**PF3D7_1431300 – Large subunit GTPase 1, putative, Plasmodium falciparum**

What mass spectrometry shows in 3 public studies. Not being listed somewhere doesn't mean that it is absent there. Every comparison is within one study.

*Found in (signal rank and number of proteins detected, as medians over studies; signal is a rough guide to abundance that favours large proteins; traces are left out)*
- asexual blood stage (Plasmodium falciparum with Homo sapiens) | no. 2100 of 5900 (1 study)
- cultured cells | no. 1800 of 3800 (2 studies, 1300 to 2300)
- gametocytes | no. 2900 of 4300 (1 study)

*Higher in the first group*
- GID2 knockout vs wild type, in Plasmodium falciparum parasites in cultured human red blood cells, whole cell lysate: 2x (n=5)